== parE, DNA topoisomerase 4 subunit B, Acinetobacter baumannii [V5V8T6] ==

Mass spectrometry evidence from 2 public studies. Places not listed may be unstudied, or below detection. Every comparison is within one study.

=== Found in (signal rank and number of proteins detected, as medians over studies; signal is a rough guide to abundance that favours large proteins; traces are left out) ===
cultured cells  rank 760 of 2000 (2 studies, 740 to 780)

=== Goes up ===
whole-cell lysates of Acinetobacter baumannii AB5075 grown in LB; surA skp degP triple knockout vs wild type: 1.5x (n=3)
membrane fractions of Acinetobacter baumannii AB5075 grown in LB; surA skp degP triple knockout vs wild type: quantified only in triple knockout (n=3)